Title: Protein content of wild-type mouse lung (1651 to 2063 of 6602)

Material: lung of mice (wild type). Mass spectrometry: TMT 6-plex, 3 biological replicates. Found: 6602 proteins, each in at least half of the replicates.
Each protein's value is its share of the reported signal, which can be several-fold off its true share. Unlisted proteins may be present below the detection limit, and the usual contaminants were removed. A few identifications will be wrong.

Agrin (Agrn): 0.012%; RNA-binding protein 12 (Rbm12): 0.012%; Sideroflexin-3 (Sfxn3): 0.012%; Fibroblast growth factor 1 (Fgf1): 0.012%; Resistin-like gamma (Retnlg): 0.012%; NFU1 iron-sulfur cluster scaffold homolog, mitochondrial (Nfu1): 0.012%; Aquaporin-1 (Aqp1): 0.012%; Phospholipid-transporting ATPase IH (Atp11a): 0.012%; BAR/IMD domain-containing adapter protein 2-like 1 (Baiap2l1): 0.012%; ERO1-like protein alpha (Ero1a): 0.012%; Protein PML (Pml): 0.012%; Epidermal growth factor receptor kinase substrate 8-like protein 1 (Eps8l1): 0.012%; Filamin-C (Flnc): 0.012%; Large ribosomal subunit protein P1 (Rplp1): 0.012%; Protein NipSnap homolog 1 (Nipsnap1): 0.012%; Phostensin (Ppp1r18): 0.012%; Pleckstrin homology-like domain family B member 1 (Phldb1): 0.012%; Protein farnesyltransferase/geranylgeranyltransferase type-1 subunit alpha (Fnta): 0.012%; Translin (Tsn): 0.012%; Disco-interacting protein 2 homolog B (Dip2b): 0.012%; Microtubule-associated protein tau (Mapt): 0.012%; NAD(P)H dehydrogenase [quinone] 1 (Nqo1): 0.012%; NADH dehydrogenase [ubiquinone] iron-sulfur protein 8, mitochondrial (Ndufs8): 0.012%.
Serine/threonine-protein phosphatase PP1-alpha catalytic subunit (Ppp1ca): 0.012%; N-acetylglucosamine-6-phosphate deacetylase (Amdhd2): 0.012%; LRP chaperone MESD (Mesd): 0.012%; RUN and FYVE domain-containing protein 1 (Rufy1): 0.012%; Mast/stem cell growth factor receptor Kit (Kit): 0.012%; Nuclear pore complex protein Nup133 (Nup133): 0.012%; Serine/threonine-protein kinase Nek9 (Nek9): 0.012%; Quinone oxidoreductase (Cryz): 0.012%; Antigen peptide transporter 2 (Tap2): 0.012%; Dipeptidyl peptidase 9 (Dpp9): 0.012%; Exocyst complex component 2 (Exoc2): 0.012%; NEDD8-activating enzyme E1 regulatory subunit (Nae1): 0.012%; Casein kinase I isoform alpha (Csnk1a1): 0.012%; THUMP domain-containing protein 1 (Thumpd1): 0.012%; von Willebrand factor A domain-containing protein 8 (Vwa8): 0.012%; Proteasome subunit beta type-6 (Psmb6): 0.012%; Neurolysin, mitochondrial (Nln): 0.012%; Polyunsaturated fatty acid lipoxygenase ALOX15 (Alox15): 0.012%; Flavin-containing monooxygenase 5 (Fmo5): 0.012%; Partitioning defective 6 homolog beta (Pard6b): 0.012%; NADH dehydrogenase [ubiquinone] 1 beta subcomplex subunit 10 (Ndufb10): 0.012%; Ras-related protein Rab-5A (Rab5a): 0.012%; Protein Red (Ik): 0.012%.
F-actin-capping protein subunit alpha-1 (Capza1): 0.012%; 1,4-alpha-glucan-branching enzyme (Gbe1): 0.012%; PC4 and SFRS1-interacting protein (Psip1): 0.012%; Transforming growth factor-beta-induced protein ig-h3 (Tgfbi): 0.012%; Peptidoglycan recognition protein 1 (Pglyrp1): 0.012%; Heme oxygenase 2 (Hmox2): 0.012%; Ras-related protein Rab-21 (Rab21): 0.012%; Platelet-activating factor acetylhydrolase IB subunit alpha2 (Pafah1b2): 0.012%; Calcium/calmodulin-dependent protein kinase type 1 (Camk1): 0.012%; Golgin subfamily A member 3 (Golga3): 0.012%; Dedicator of cytokinesis protein 8 (Dock8): 0.012%; Guanine deaminase (Gda): 0.012%; Ribonucleoprotein PTB-binding 1 (Raver1): 0.012%; LIM domain-containing protein 1 (Limd1): 0.012%; Protein kinase C zeta type (Prkcz): 0.012%; BRO1 domain-containing protein BROX (Brox): 0.012%; Ras-related protein Rab-1B (Rab1b): 0.012%; Signal peptidase complex catalytic subunit SEC11A (Sec11a): 0.012%; Reticulocalbin-2 (Rcn2): 0.012%; Adenine phosphoribosyltransferase (Aprt): 0.011%; Golgin subfamily A member 2 (Golga2): 0.011%; 14 kDa phosphohistidine phosphatase (Phpt1): 0.011%; Thioredoxin domain-containing protein 12 (Txndc12): 0.011%.
Translation initiation factor eIF2B subunit beta (Eif2b2): 0.011%; Retinoid-inducible serine carboxypeptidase (Scpep1): 0.011%; Antigen peptide transporter 1 (Tap1): 0.011%; Putative phospholipase B-like 2 (Plbd2): 0.011%; Plexin domain-containing protein 2 (Plxdc2): 0.011%; Rab GTPase-activating protein 1 (Rabgap1): 0.011%; RalA-binding protein 1 (Ralbp1): 0.011%; Peptidyl-prolyl cis-trans isomerase FKBP3 (Fkbp3): 0.011%; Coatomer subunit zeta-1 (Copz1): 0.011%; Intersectin-1 (Itsn1): 0.011%; CYFIP-related Rac1 interactor B (Cyrib): 0.011%; Cadherin-11 (Cdh11): 0.011%; Spermidine synthase (Srm): 0.011%; Cysteine and glycine-rich protein 2 (Csrp2): 0.011%; Leucine-rich repeat transmembrane protein FLRT3 (Flrt3): 0.011%; Carbonyl reductase [NADPH] 3 (Cbr3): 0.011%; Guanine nucleotide-binding protein G(I)/G(S)/G(T) subunit beta-1 (Gnb1): 0.011%; Dual specificity mitogen-activated protein kinase kinase 1 (Map2k1): 0.011%; Exportin-7 (Xpo7): 0.011%; Polyadenylate-binding protein 2 (Pabpn1): 0.011%; Ubiquitin-conjugating enzyme E2 Z (Ube2z): 0.011%; Serine/threonine-protein kinase VRK1 (Vrk1): 0.011%; MAP7 domain-containing protein 1 (Map7d1): 0.011%.
Protein FAM98B (Fam98b): 0.011%; Enhancer of mRNA-decapping protein 4 (Edc4): 0.011%; Acidic leucine-rich nuclear phosphoprotein 32 family member E (Anp32e): 0.011%; Pirin (Pir): 0.011%; Sorting nexin-12 (Snx12): 0.011%; CLIP-associating protein 1 (Clasp1): 0.011%; Regulator of chromosome condensation (Rcc1): 0.011%; Phosphatidylserine lipase ABHD16A (Abhd16a): 0.011%; Eukaryotic translation initiation factor 4B (Eif4b): 0.011%; Engulfment and cell motility protein 1 (Elmo1): 0.011%; Glutathione peroxidase 3 (Gpx3): 0.011%; KH domain-containing, RNA-binding, signal transduction-associated protein 1 (Khdrbs1): 0.011%; Gamma-interferon-inducible lysosomal thiol reductase (Ifi30): 0.011%; Transmembrane and coiled-coil domain protein 3 (Tmcc3): 0.011%; 1-phosphatidylinositol 4,5-bisphosphate phosphodiesterase gamma-2 (Plcg2): 0.011%; Heparan sulfate 2-O-sulfotransferase 1 (Hs2st1): 0.011%; Visinin-like protein 1 (Vsnl1): 0.011%; Transcription elongation factor A protein 1 (Tcea1): 0.011%; WASH complex subunit 2 (Washc2): 0.011%; Latexin (Lxn): 0.011%; DnaJ homolog subfamily C member 7 (Dnajc7): 0.011%; NADH dehydrogenase [ubiquinone] iron-sulfur protein 3, mitochondrial (Ndufs3): 0.011%; Calcium-activated chloride channel regulator 1 (Clca1): 0.011%.
Formin-like protein 3 (Fmnl3): 0.011%; Syntaxin-12 (Stx12): 0.011%; PDZ and LIM domain protein 3 (Pdlim3): 0.011%; Beta-parvin (Parvb): 0.011%; Importin-9 (Ipo9): 0.011%; Paired amphipathic helix protein Sin3a (Sin3a): 0.011%; Dynein light chain 2, cytoplasmic (Dynll2): 0.011%; FAS-associated factor 2 (Faf2): 0.011%; Protein enabled homolog (Enah): 0.011%; Electrogenic aspartate/glutamate antiporter SLC25A13, mitochondrial (Slc25a13): 0.011%; Stromal membrane-associated protein 2 (Smap2): 0.011%; Rab3 GTPase-activating protein catalytic subunit (Rab3gap1): 0.011%; Transcription factor BTF3 homolog 4 (Btf3l4): 0.011%; Alpha-ketoglutarate dehydrogenase component 4 (Kgd4): 0.011%; Actin-like protein 6A (Actl6a): 0.011%; Serine/arginine-rich splicing factor 6 (Srsf6): 0.011%; Ubiquitin-like modifier-activating enzyme ATG7 (Atg7): 0.011%; Phosphatidylinositol 3,4,5-trisphosphate 5-phosphatase 1 (Inpp5d): 0.011%; Ras-related protein Rab-5C (Rab5c): 0.011%; Syntenin-1 (Sdcbp): 0.011%; COP9 signalosome complex subunit 6 (Cops6): 0.011%; MYG1 exonuclease (Myg1): 0.011%; Mitochondrial pyruvate carrier 1 (Mpc1): 0.011%.
Inactive tyrosine-protein kinase PEAK1 (Peak1): 0.011%; Peflin (Pef1): 0.011%; N-acylneuraminate cytidylyltransferase (Cmas): 0.011%; Ras GTPase-activating protein-binding protein 2 (G3bp2): 0.011%; Carboxypeptidase Q (Cpq): 0.011%; Oligoribonuclease, mitochondrial (Rexo2): 0.011%; 6-phosphofructo-2-kinase/fructose-2,6-bisphosphatase 2 (Pfkfb2): 0.011%; 1-phosphatidylinositol 4,5-bisphosphate phosphodiesterase beta-1 (Plcb1): 0.011%; Zinc finger CCCH-type antiviral protein 1 (Zc3hav1): 0.011%; Mitochondrial peptide methionine sulfoxide reductase (Msra): 0.011%; NHL repeat-containing protein 2 (Nhlrc2): 0.011%; Cytosolic 5'-nucleotidase 3A (Nt5c3a): 0.011%; Collagen alpha-1(I) chain (Col1a1): 0.011%; 3-hydroxyisobutyrate dehydrogenase, mitochondrial (Hibadh): 0.011%; Signal transducer and transcription activator 6 (Stat6): 0.011%; Tubulin beta-2A chain (Tubb2a): 0.011%; Insulin-like growth factor-binding protein 7 (Igfbp7): 0.011%; Serine/threonine-protein kinase 10 (Stk10): 0.011%; Scaffold attachment factor B1 (Safb): 0.011%; Sorting nexin-18 (Snx18): 0.011%; Calpastatin (Cast): 0.011%; E3 UFM1-protein ligase 1 (Ufl1): 0.011%; Epsin-2 (Epn2): 0.011%.
Prefoldin subunit 2 (Pfdn2): 0.011%; Double-strand-break repair protein rad21 homolog (Rad21): 0.011%; Nuclear factor NF-kappa-B p105 subunit (Nfkb1): 0.011%; NAD-dependent malic enzyme, mitochondrial (Me2): 0.011%; Multifunctional procollagen lysine hydroxylase and glycosyltransferase LH3 (Plod3): 0.011%; Serine/threonine-protein kinase 38 (Stk38): 0.011%; Leucine-rich repeat-containing protein 57 (Lrrc57): 0.011%; Small glutamine-rich tetratricopeptide repeat-containing protein alpha (Sgta): 0.011%; Protein VAC14 homolog (Vac14): 0.011%; Protein DOP1B (Dop1b): 0.011%; Ras GTPase-activating protein-binding protein 1 (G3bp1): 0.011%; ADP-ribosylation factor GTPase-activating protein 3 (Arfgap3): 0.011%; E3 ubiquitin-protein ligase TRIP12 (Trip12): 0.011%; T-cell-specific guanine nucleotide triphosphate-binding protein 2 (Tgtp2): 0.011%; Exocyst complex component 1 (Exoc1): 0.011%; Haloacid dehalogenase-like hydrolase domain-containing protein 2 (Hdhd2): 0.011%; WD repeat-containing protein 37 (Wdr37): 0.011%; H/ACA ribonucleoprotein complex subunit 1 (Gar1): 0.011%; Ribonucleoside-diphosphate reductase large subunit (Rrm1): 0.011%; Flotillin-1 (Flot1): 0.011%; Protein mago nashi homolog (Magoh): 0.01%; Cyclin-dependent kinase 6 (Cdk6): 0.01%; Prolyl 4-hydroxylase subunit alpha-1 (P4ha1): 0.01%.
Aldehyde dehydrogenase family 3 member B1 (Aldh3b1): 0.01%; Membrane-associated progesterone receptor component 2 (Pgrmc2): 0.01%; Ceramide transfer protein (Cert1): 0.01%; Zinc finger ZZ-type and EF-hand domain-containing protein 1 (Zzef1): 0.01%; OCIA domain-containing protein 1 (Ociad1): 0.01%; DnaJ homolog subfamily C member 9 (Dnajc9): 0.01%; Selenide, water dikinase 1 (Sephs1): 0.01%; 14-3-3 protein sigma (Sfn): 0.01%; Galectin-9 (Lgals9): 0.01%; TBC1 domain family member 8B (Tbc1d8b): 0.01%; Oxysterol-binding protein-related protein 8 (Osbpl8): 0.01%; Myosin-6 (Myh6): 0.01%; LanC-like protein 2 (Lancl2): 0.01%; Mitochondrial import receptor subunit TOM40 homolog (Tomm40): 0.01%; Enolase-phosphatase E1 (Enoph1): 0.01%; General transcription factor IIF subunit 2 (Gtf2f2): 0.01%; Microfibril-associated glycoprotein 4 (Mfap4): 0.01%; UMP-CMP kinase (Cmpk1): 0.01%; Ubiquitin-like protein 4A (Ubl4a): 0.01%; Ubiquitin carboxyl-terminal hydrolase 47 (Usp47): 0.01%; Peptidyl-prolyl cis-trans isomerase FKBP10 (Fkbp10): 0.01%; ATP-dependent Clp protease proteolytic subunit, mitochondrial (Clpp): 0.01%; Glutathione peroxidase 7 (Gpx7): 0.01%.
DNA replication licensing factor MCM4 (Mcm4): 0.01%; Ral GTPase-activating protein subunit beta (Ralgapb): 0.01%; Trafficking protein particle complex subunit 6B (Trappc6b): 0.01%; S-adenosylhomocysteine hydrolase-like protein 1 (Ahcyl1): 0.01%; Adenylate kinase 2, mitochondrial (Ak2): 0.01%; Guanine nucleotide-binding protein G(i) subunit alpha-3 (Gnai3): 0.01%; Ester hydrolase C11orf54 homolog (Q91V76): 0.01%; Dynactin subunit 4 (Dctn4): 0.01%; Polypeptide N-acetylgalactosaminyltransferase 2 (Galnt2): 0.01%; ATP-dependent translocase ABCB1 (Abcb1a): 0.01%; DnaJ homolog subfamily C member 10 (Dnajc10): 0.01%; N-myc-interactor (Nmi): 0.01%; Thioredoxin reductase 3 (Txnrd3): 0.01%; WD repeat-containing protein 82 (Wdr82): 0.01%; Protein Noxp20 (Fam114a1): 0.01%; WD repeat-containing protein 44 (Wdr44): 0.01%; Polyadenylate-binding protein-interacting protein 1 (Paip1): 0.01%; Twinfilin-2 (Twf2): 0.01%; Tumor necrosis factor receptor type 1-associated DEATH domain protein (Tradd): 0.01%; DNA replication licensing factor MCM7 (Mcm7): 0.01%; Elongator complex protein 1 (Elp1): 0.01%; Protein FAM114A2 (Fam114a2): 0.01%; BAG family molecular chaperone regulator 5 (Bag5): 0.01%.
Mitogen-activated protein kinase 9 (Mapk9): 0.01%; Arf-GAP domain and FG repeat-containing protein 1 (Agfg1): 0.01%; DNA topoisomerase 1 (Top1): 0.01%; Myomesin-1 (Myom1): 0.01%; DnaJ homolog subfamily B member 11 (Dnajb11): 0.01%; Stonin-1 (Ston1): 0.01%; Peptidyl-prolyl cis-trans isomerase FKBP5 (Fkbp5): 0.01%; CUGBP Elav-like family member 1 (Celf1): 0.01%; Myeloid-associated differentiation marker (Myadm): 0.01%; Protein canopy homolog 3 (Cnpy3): 0.01%; F-box only protein 22 (Fbxo22): 0.01%; Tyrosine-protein phosphatase non-receptor type 12 (Ptpn12): 0.01%; Lysophosphatidic acid phosphatase type 6 (Acp6): 0.01%; Ras-related protein Rab-18 (Rab18): 0.01%; Hydroxyacylglutathione hydrolase, mitochondrial (Hagh): 0.01%; Exocyst complex component 4 (Exoc4): 0.01%; Basigin (Bsg): 0.01%; Glyoxalase domain-containing protein 4 (Glod4): 0.01%; Ubiquitin-ribosomal protein eS31 fusion protein (Rps27a): 0.01%; Glycylpeptide N-tetradecanoyltransferase 1 (Nmt1): 0.01%; Serine/arginine repetitive matrix protein 2 (Srrm2): 0.01%; Exocyst complex component 8 (Exoc8): 0.01%; Large ribosomal subunit protein eL36 (Rpl36): 0.01%.
Stomatin (Stom): 0.01%; Histamine N-methyltransferase (Hnmt): 0.0099%; DNA replication licensing factor MCM2 (Mcm2): 0.0099%; Platelet-derived growth factor receptor beta (Pdgfrb): 0.0099%; ATP synthase F(0) complex subunit k, mitochondrial (Atp5mk): 0.0099%; Formin-like protein 1 (Fmnl1): 0.0099%; Nuclear pore complex protein Nup98-Nup96 (Nup98): 0.0099%; Glycerophosphodiester phosphodiesterase 1 (Gde1): 0.0099%; BAG family molecular chaperone regulator 3 (Bag3): 0.0099%; Ubiquitin-like protein ISG15 (Isg15): 0.0099%; Carboxypeptidase D (Cpd): 0.0099%; Quinone oxidoreductase-like protein 1 (Cryzl1): 0.0099%; Cathelicidin antimicrobial peptide (Camp): 0.0098%; Sideroflexin-1 (Sfxn1): 0.0098%; AP-1 complex subunit sigma-1A (Ap1s1): 0.0098%; Vacuolar protein sorting-associated protein 45 (Vps45): 0.0098%; U8 snoRNA-decapping enzyme (Nudt16): 0.0098%; Cytochrome c oxidase subunit NDUFA4 (Ndufa4): 0.0098%; Exportin-5 (Xpo5): 0.0098%; Peroxisomal carnitine O-octanoyltransferase (Crot): 0.0098%; Occludin (Ocln): 0.0098%; Peptidyl-prolyl cis-trans isomerase-like 1 (Ppil1): 0.0098%; Rho guanine nucleotide exchange factor 18 (Arhgef18): 0.0097%.
Ubiquitin-associated protein 2-like (Ubap2l): 0.0097%; 3-oxoacyl-[acyl-carrier-protein] reductase (Cbr4): 0.0097%; Tyrosine-protein kinase Yes (Yes1): 0.0097%; Mitochondrial fission 1 protein (Fis1): 0.0097%; CUGBP Elav-like family member 2 (Celf2): 0.0097%; Retinol dehydrogenase 11 (Rdh11): 0.0097%; Transmembrane emp24 domain-containing protein 2 (Tmed2): 0.0097%; Serine/arginine-rich splicing factor 5 (Srsf5): 0.0097%; Glutaryl-CoA dehydrogenase, mitochondrial (Gcdh): 0.0097%; Integrin alpha-2 (Itga2): 0.0097%; Acyl-coenzyme A thioesterase 2, mitochondrial (Acot2): 0.0097%; DNA replication licensing factor MCM6 (Mcm6): 0.0097%; Putative RNA-binding protein Luc7-like 2 (Luc7l2): 0.0097%; Claudin-18 (Cldn18): 0.0096%; Flap endonuclease 1 (Fen1): 0.0096%; Tyrosine-protein kinase SYK (Syk): 0.0096%; Regulation of nuclear pre-mRNA domain-containing protein 1B (Rprd1b): 0.0096%; Protein unc-45 homolog A (Unc45a): 0.0096%; Myosin regulatory light chain 2, atrial isoform (Myl7): 0.0096%; Protein-tyrosine kinase 2-beta (Ptk2b): 0.0096%; ADP-ribosylation factor 5 (Arf5): 0.0096%; DnaJ homolog subfamily B member 1 (Dnajb1): 0.0096%; MAGUK p55 subfamily member 7 (Mpp7): 0.0096%.
Ubiquitin-fold modifier 1 (Ufm1): 0.0096%; BOS complex subunit NCLN (Ncln): 0.0096%; Protein MEMO1 (Memo1): 0.0096%; Ras-related protein Rab-4B (Rab4b): 0.0095%; NADPH oxidase 2 (Cybb): 0.0095%; Tubulin alpha-4A chain (Tuba4a): 0.0095%; Probable ATP-dependent RNA helicase DDX17 (Ddx17): 0.0095%; Phosphatidylinositol 5-phosphate 4-kinase type-2 gamma (Pip4k2c): 0.0095%; ADP-dependent glucokinase (Adpgk): 0.0095%; Neutrophil collagenase (Mmp8): 0.0095%; Hexokinase-2 (Hk2): 0.0095%; Surfeit locus protein 4 (Surf4): 0.0095%; Beta-1-syntrophin (Sntb1): 0.0095%; Nucleoside diphosphate kinase A (Nme1): 0.0095%; Acylphosphatase-2 (Acyp2): 0.0095%; Coiled-coil domain-containing protein 90B, mitochondrial (Ccdc90b): 0.0095%; Cytoglobin (Cygb): 0.0094%; TBC1 domain family member 2B (Tbc1d2b): 0.0094%; Glutathione S-transferase LANCL1 (Lancl1): 0.0094%; (E3-independent) E2 ubiquitin-conjugating enzyme UBE2O (Ube2o): 0.0094%; Atrial natriuretic peptide receptor 3 (Npr3): 0.0094%; Brefeldin A-inhibited guanine nucleotide-exchange protein 2 (Arfgef2): 0.0094%; Leucine-rich repeat serine/threonine-protein kinase 2 (Lrrk2): 0.0094%.
RNA polymerase II subunit A C-terminal domain phosphatase (Ctdp1): 0.0094%; SPARC-like protein 1 (Sparcl1): 0.0093%; Inhibitor of nuclear factor kappa-B kinase subunit beta (Ikbkb): 0.0093%; DCC-interacting protein 13-beta (Appl2): 0.0093%; Heterogeneous nuclear ribonucleoprotein H2 (Hnrnph2): 0.0093%; Peptidyl-prolyl cis-trans isomerase FKBP2 (Fkbp2): 0.0093%; Leucine-rich repeat-containing protein 1 (Lrrc1): 0.0093%; Transformation/transcription domain-associated protein (Trrap): 0.0093%; Protein LZIC (Lzic): 0.0093%; Bridging integrator 2 (Bin2): 0.0093%; NADH dehydrogenase [ubiquinone] 1 alpha subcomplex subunit 13 (Ndufa13): 0.0093%; Protein phosphatase 1 regulatory subunit 21 (Ppp1r21): 0.0093%; Dual E2 ubiquitin-conjugating enzyme/E3 ubiquitin-protein ligase BIRC6 (Birc6): 0.0093%; Regulator of microtubule dynamics protein 3 (Rmdn3): 0.0092%; Golgi-associated plant pathogenesis-related protein 1 (Glipr2): 0.0092%; Cytohesin-3 (Cyth3): 0.0092%; Small COPII coat GTPase SAR1B (Sar1b): 0.0092%; Progranulin (Grn): 0.0092%; Tubulin-specific chaperone cofactor E-like protein (Tbcel): 0.0092%; Alpha-taxilin (Txlna): 0.0092%; Apoptosis-associated speck-like protein containing a CARD (Pycard): 0.0092%; Sciellin (Scel): 0.0092%; Ethylmalonyl-CoA decarboxylase (Echdc1): 0.0092%.
Ubiquitin-like domain-containing CTD phosphatase 1 (Ublcp1): 0.0091%; Macrophage migration inhibitory factor (Mif): 0.0091%; Nascent polypeptide-associated complex subunit alpha, muscle-specific form (Naca): 0.0091%; Bisphosphoglycerate mutase (Bpgm): 0.0091%; Ganglioside GM2 activator (Gm2a): 0.0091%; Ras-related protein Rab-3A (Rab3a): 0.0091%; Histone deacetylase 2 (Hdac2): 0.0091%; Methionine adenosyltransferase 2 subunit beta (Mat2b): 0.0091%; Shootin-1 (Shtn1): 0.0091%; Myosin regulatory light chain 12B (Myl12b): 0.0091%; Arf-GAP with SH3 domain, ANK repeat and PH domain-containing protein 2 (Asap2): 0.009%; Zinc finger C2HC domain-containing protein 1A (Zc2hc1a): 0.009%; Beta-catenin-like protein 1 (Ctnnbl1): 0.009%; Sodium channel regulatory subunit beta-3 (Scn3b): 0.009%; General transcription factor 3C polypeptide 1 (Gtf3c1): 0.009%; Receptor-interacting serine/threonine-protein kinase 1 (Ripk1): 0.009%; Ephrin-B1 (Efnb1): 0.009%; Acyl-CoA:lysophosphatidylglycerol acyltransferase 1 (Lpgat1): 0.009%; Transmembrane and coiled-coil domains protein 2 (Tmcc2): 0.009%; Ras-related protein Rap-1A (Rap1a): 0.009%; Sarcoplasmic/endoplasmic reticulum calcium ATPase 1 (Atp2a1): 0.009%; [Pyruvate dehydrogenase (acetyl-transferring)] kinase isozyme 3, mitochondrial (Pdk3): 0.009%; Methionine aminopeptidase 1 (Metap1): 0.009%.
Glutathione S-transferase theta-2 (Gstt2): 0.009%; U4/U6.U5 tri-snRNP-associated protein 1 (Sart1): 0.009%; RNA binding motif protein, X-linked-like-1 (Rbmxl1): 0.009%; Signal-induced proliferation-associated protein 1 (Sipa1): 0.009%; Carboxymethylenebutenolidase homolog (Cmbl): 0.009%; Endoplasmic reticulum-Golgi intermediate compartment protein 1 (Ergic1): 0.009%; Protein HEG homolog 1 (Heg1): 0.009%; Phosphofurin acidic cluster sorting protein 1 (Pacs1): 0.009%; Angiopoietin-1 receptor (Tek): 0.0089%; Succinate-semialdehyde dehydrogenase, mitochondrial (Aldh5a1): 0.0089%; Serine/threonine-protein phosphatase 2A 56 kDa regulatory subunit gamma isoform (Ppp2r5c): 0.0089%; Guanine nucleotide-binding protein G(q) subunit alpha (Gnaq): 0.0089%; Dynein light chain Tctex-type 3 (Dynlt3): 0.0089%; Reticulocalbin-3 (Rcn3): 0.0089%; Troponin T, cardiac muscle (Tnnt2): 0.0089%; Myocardial zonula adherens protein (Myzap): 0.0089%; All-trans-retinol dehydrogenase [NAD(+)] ADH7 (Adh7): 0.0089%; Testin (Tes): 0.0089%; NADH dehydrogenase [ubiquinone] 1 subunit C2 (Ndufc2): 0.0089%; Tumor protein p63-regulated gene 1-like protein (Tprg1l): 0.0089%; Vacuolar protein sorting-associated protein 11 homolog (Vps11): 0.0089%; Protein phosphatase inhibitor 2 (Ppp1r2): 0.0089%; Actin-binding LIM protein 3 (Ablim3): 0.0089%.
ADP-ribosylation factor GTPase-activating protein 2 (Arfgap2): 0.0089%; Exocyst complex component 3 (Exoc3): 0.0089%; Vacuolar protein sorting-associated protein 53 homolog (Vps53): 0.0089%; Oxysterol-binding protein-related protein 9 (Osbpl9): 0.0088%; Troponin I, cardiac muscle (Tnni3): 0.0088%; Actin-binding protein WASF2 (Wasf2): 0.0088%; Elongation factor Ts, mitochondrial (Tsfm): 0.0088%; DNA replication licensing factor MCM5 (Mcm5): 0.0088%; Transcriptional repressor CTCF (Ctcf): 0.0088%; Synaptosomal-associated protein 29 (Snap29): 0.0088%; Dedicator of cytokinesis protein 6 (Dock6): 0.0088%; Platelet-activating factor acetylhydrolase IB subunit alpha1 (Pafah1b3): 0.0088%; Guanine nucleotide-binding protein G(I)/G(S)/G(O) subunit gamma-12 (Gng12): 0.0088%; NADH dehydrogenase [ubiquinone] iron-sulfur protein 7, mitochondrial (Ndufs7): 0.0088%; Protein Shroom3 (Shroom3): 0.0088%; LEM domain-containing protein 2 (Lemd2): 0.0088%; Serine/threonine-protein phosphatase 2A 55 kDa regulatory subunit B alpha isoform (Ppp2r2a): 0.0088%; Zinc finger protein ubi-d4 (Dpf2): 0.0087%; Formin-binding protein 1 (Fnbp1): 0.0087%; PTB domain-containing engulfment adapter protein 1 (Gulp1): 0.0087%; Transcription elongation factor SPT6 (Supt6h): 0.0087%; Calcium uniporter protein, mitochondrial (Mcu): 0.0087%.